**mdcA (Malonate decarboxylase alpha subunit) in Pseudomonas aeruginosa**

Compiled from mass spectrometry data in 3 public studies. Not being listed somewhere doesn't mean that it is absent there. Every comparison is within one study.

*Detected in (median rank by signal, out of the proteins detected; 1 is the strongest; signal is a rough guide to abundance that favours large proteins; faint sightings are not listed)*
  cultured cells (Pseudomonas aeruginosa with Pseudomonas phage phiKZ)	no. 1000 of 2700 (1 study)
  pellicle biofilm	no. 920 of 1800 (1 study)

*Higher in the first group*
  transition to carbon starvation (immediately after switch) vs 48 h nitrogen starvation [Pseudomonas aeruginosa UCBPP-PA14 cells in MOPS minimal medium]: 4× (n=4)
  24 h carbon starvation (after nitrogen starvation) vs 48 h nitrogen starvation [Pseudomonas aeruginosa UCBPP-PA14 cells in MOPS minimal medium]: 5.1× (n=4)

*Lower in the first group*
  nutrient-replete growth vs 48 h nitrogen starvation [Pseudomonas aeruginosa UCBPP-PA14 cells in MOPS minimal medium]: 2× (n=4)